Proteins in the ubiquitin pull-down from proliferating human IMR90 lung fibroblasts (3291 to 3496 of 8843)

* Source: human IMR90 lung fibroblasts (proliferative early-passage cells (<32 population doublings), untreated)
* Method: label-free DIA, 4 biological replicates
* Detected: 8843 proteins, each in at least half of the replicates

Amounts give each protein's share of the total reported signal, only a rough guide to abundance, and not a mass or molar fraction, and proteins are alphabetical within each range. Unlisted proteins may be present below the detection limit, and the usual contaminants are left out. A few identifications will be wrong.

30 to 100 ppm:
* CDC27
* CDK5
* CRYZL1
* GALE
* NUP188
* PPP1R9B
* PRKAR1B
* SNIP1
* YIPF3
* ZFPL1

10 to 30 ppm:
* AAGAB
* AATF
* ACSL1
* ACY1
* ADAM19
* AGPAT1
* AKAP11
* ALDH1L2
* ALG5
* AMBRA1
* ANAPC7
* ATP11C
* ATP2B1
* BABAM1
* BABAM2
* BCAR1
* C1orf198
* CASP6
* CCDC51
* CCDC86
* CCS
* CD248
* CDK11B
* CDK6
* CERS5
* CHAF1B
* CHAMP1
* CHERP
* CHMP4A
* CLCN7
* CMBL
* CMIP
* CNOT9
* CPSF1
* CRABP2
* CREB1
* CTSZ
* CUL5
* CUTC
* CUX1
* CWF19L1
* DCUN1D5
* DDRGK1
* DDX20
* DDX51
* DERL2
* DFFA
* DIPK2A
* DNAJC2
* ECD
* EI24
* EMC2
* EPG5
* ESYT2
* EXOSC1
* EXOSC3
* FAR1
* FDFT1
* FNDC3B
* FOXP1
* FRMD6
* FSAF1
* GET4
* GGCT
* GGT7
* GINS4
* GNAQ
* GNB2
* GNPDA2
* GPX4
* HDHD2
* HEATR3
* HECTD3
* HECTD4
* HGH1
* HSDL1
* IL10RB
* IRF3
* ITGB5
* JAM3
* LPCAT1
* LTN1
* MAP3K20
* MAP4K3
* MGAT2
* MICAL2
* MIOS
* MRPL14
* MRPL22
* MRPS30
* MRPS9
* MT-CO3
* MVB12A
* NAV3
* NCBP3
* NDUFAF4
* NEDD4
* NEK9
* NIP7
* NMD3
* NMNAT1
* NOC4L
* NOL9
* NOTCH1
* NPM3
* NT5DC1
* NUDT1
* NUDT3
* NUP35
* NXF1
* OSBPL11
* OSBPL5
* PALS1
* PAPOLA
* PARN
* PDF
* PFDN4
* PHLDA2
* PIGK
* PIGU
* PLCB3
* POLD1
* PRNP
* PRP4K
* PRPF31
* PRR11
* PSMB8
* PTBP2
* PTCD3
* RAB9A
* RACGAP1
* RAD18
* RARS2
* RASA3
* RAVER1
* RBFA
* RBM12B
* RBPJ
* RELL1
* RMDN3
* RPP40
* RRP1B
* RSRC2
* SAFB2
* SCAP
* SDHC
* SEC23B
* SELENOF
* SELENOI
* SIPA1
* SKIC2
* SLC25A10
* SLC25A4
* SLC35A4
* SNX8
* SPAG7
* SPPL2A
* STAT6
* STRBP
* SYNJ2
* SYT11
* SZRD1
* TAPBP
* TBL3
* TBPL1
* TEAD3
* TEX2
* TGOLN2
* THOC7
* TLE5
* TMEM47
* TMEM63B
* TNFRSF10B
* TOM1
* TOM1L2
* TRPV2
* TSSC4
* TWSG1
* UBE2E3
* UBP1
* ULBP3
* UNG
* URB2
* USP15
* USP24
* USP47
* UTP15
* VPS26B
* VPS35L
* VPS39
* VPS45
* WDR46
* YIPF6
* YLPM1
* ZDHHC5
* ZFP36L1